== PE O-20:1_16:0 ==

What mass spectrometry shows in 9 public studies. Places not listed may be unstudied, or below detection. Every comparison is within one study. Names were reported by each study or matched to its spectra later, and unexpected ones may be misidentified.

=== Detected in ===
left ventricle (Homo sapiens); 2 studies
Abram cells (Canis lupus familiaris); 1 study
Angus cells (Canis lupus familiaris); 1 study
Bliley cells (Canis lupus familiaris); 1 study
C2 cells (Canis lupus familiaris); 1 study
CML10C2 cells (Canis lupus familiaris); 1 study
CML6M cells (Canis lupus familiaris); 1 study
CMT12 cells (Canis lupus familiaris); 1 study
CMT27 cells (Canis lupus familiaris); 1 study
CTAC cells (Canis lupus familiaris); 1 study
D17 cells (Canis lupus familiaris); 1 study
DH82 cells (Canis lupus familiaris); 1 study
Den-HSA cells (Canis lupus familiaris); 1 study
Gracie cells (Canis lupus familiaris); 1 study
HMPOS cells (Canis lupus familiaris); 1 study
Jones cells (Canis lupus familiaris); 1 study
Moresco cells (Canis lupus familiaris); 1 study
Nike cells (Canis lupus familiaris); 1 study
OS24 cells (Canis lupus familiaris); 1 study
OSA8 cells (Canis lupus familiaris); 1 study
PARKS cells (Canis lupus familiaris); 1 study
SB cells (Canis lupus familiaris); 1 study
STSA-1 cells (Canis lupus familiaris); 1 study
Tyler1 cells (Canis lupus familiaris); 1 study
Tyler2 cells (Canis lupus familiaris); 1 study
Yamane cells (Canis lupus familiaris); 1 study
skeletal muscle (Danio rerio); 1 study
MIA PaCa-2 cells (Homo sapiens); 1 study
PANC-1 cells (Homo sapiens); 1 study
bone marrow-derived macrophages (Mus musculus); 1 study
optic tectum (Xenopus laevis); 1 study

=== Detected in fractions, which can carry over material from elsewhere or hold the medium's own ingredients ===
skeletal muscle, mitochondria (Mus musculus); 1 study

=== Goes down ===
bone marrow-derived macrophages from mice | LPS plus IFNγ vs untreated | 2.1x (n=4)